== LOC100785637 – NADPH-protochlorophyllide oxidoreductase, Glycine max ==

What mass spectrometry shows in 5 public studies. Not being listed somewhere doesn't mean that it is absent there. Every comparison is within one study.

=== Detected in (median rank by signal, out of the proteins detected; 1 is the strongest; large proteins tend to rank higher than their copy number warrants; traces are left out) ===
  radicle [#320 of 3100 (1 study)]
  root [#530 of 5500 (1 study)]
  leaf [#350 of 1900 (3 studies, 300 to 470)]
  leaf (Glycine max with Tetranychus urticae) [#380 of 840 (1 study)]

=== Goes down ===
  leaves of soybean plants (Glycine max); Tetranychus urticae infestation (21 days) vs not infested: 2.5-fold (n=3)
  radicles of germinating soybean seeds; 50 mM CaCl2 vs water: 2.1-fold (n=3)
  roots including hypocotyl of 4-day-old soybean seedlings, cultivar Enrei; flooding (2 days) vs non-flooded, in wild type: 1.8-fold (n=3)